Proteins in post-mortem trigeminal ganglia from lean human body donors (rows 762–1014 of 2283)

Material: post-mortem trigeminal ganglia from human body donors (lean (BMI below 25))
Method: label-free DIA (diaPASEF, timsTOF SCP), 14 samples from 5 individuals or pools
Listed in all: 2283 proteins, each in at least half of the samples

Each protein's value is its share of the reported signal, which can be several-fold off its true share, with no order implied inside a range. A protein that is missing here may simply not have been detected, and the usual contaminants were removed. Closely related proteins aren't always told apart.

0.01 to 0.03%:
ABHD14B
ACAA1
ACAT2
ACP1
ACTG2
ADD1
AHCYL1
AK2
AP2M1
APOC3
ARPC3
ASPN
ASS1
ATP1A2
ATP2A1
ATP2B4
BANF1
C11orf68
C1QC
C7
CACNA2D1
CAST
CAVIN2
CHP1
CKMT1A
CLEC3B
CNTN1
COPA
COPB2
COPS4
COX4I1
COX5A
COX6C
CRKL
CYB5R1
CYC1
CYFIP1
DCTN1
DDOST
DDX3X
DEFA1/DEFA3
DHRS7
DHX9
DLD
DNM1L
DNPEP
DPYSL5
DYNC1LI2
ECHDC1
ECI1
EHD1
EIF3B
EIF3CL/EIF3C
EIF3L
EIF4A1
ETF1
F2
FABP1
FH
FKBP4
FLOT2
FMNL2
FUS
GALK1
GLOD4
GNAZ
GNB2
GPC1
GSTK1
H1-10
H2BC12/H2BC12L/H2BC5/…
HEBP1
HLA-C
HNRNPD
HPRT1
HSPA12B
HYOU1
IGHA2
IGHV2-70D
ISLR
ITIH3
KANK4
KIF5B
LSM3
MAOB
MAPK3
MAPRE1
MFAP4
MTHFD1
MYH10
MYH7B
NAPA
NARS1
NCAM1
NCDN
NDUFB4
NDUFS1
NDUFS5
NFASC
NPM1
NRAS
NUCKS1
OGDH
OTUB1
OXSR1
PADI2
PCOLCE
PDCD6IP
PDLIM5
PFKL
PGM1
PMVK
PNPLA6
POSTN
PPA1
PPP1CB
PPP1R7
PPP2R1A
PPP3CA
PRKACA
PRKCSH
PRMT5
PRTN3
PRXL2A
PSMD5
PSME2
PTBP1
QDPR
RARS1
RCN1
RMDN3
RPL10A
RPL11
RPL12
RPL14
RPL24
RPL27
RPLP0
RPLP2
RPS11
RPS19
RPS24
SACM1L
SARS1
SDHA
SEC22B
SEPTIN11
SEPTIN3
SERPINA4
SET
SH3GLB2
SKP1
SLC25A3
SLC44A1
SND1
SNRPD3
SNTA1
SORBS3
SORD
SQOR
SRSF2
SRSF3
SRSF5
STAT1
SUB1
TMOD2
TNPO1
TPP1
TPPP3
TPSB2/TPSAB1
TSN
TST
UGP2
UQCRC2
VAT1L

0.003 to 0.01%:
ACADM
ACLY
ACOT2
AKAP12
ATP5PD
CA3
CALU
CDK5
COL16A1
CPSF1
DBN1
DTNA
EIF3I
EML2
EPDR1
FERMT2
FGF1
FHL1
GRB2
GSS
HDHD2
HIBADH
HTRA1
IDH3A
IMMT
IMPA1
ITIH5
KLC1
KPNA3
KYAT3
L1CAM
LANCL1
LMAN1
LMNB1
MAP6
MRC2
MTCH2
NDUFS2
NUDT21
OLA1
PAFAH1B1
PC
PDAP1
PDLIM4
PFN2
PITHD1
PLTP
PNP
PNPO
PPM1F
PPME1
PRPS1
PRPSAP2
PSAP
PTPA
RAB23
RAB6A
RAN
RHOA
RPL35
RPN2
S100A8
SAR1A
SEC11A
SLC12A2
SLC25A11
SNX12
SORBS2
SRSF10
STT3B
TMOD1
TNC
TPD52L2
TRA2B
TXNL1
UFL1
UFM1
VARS1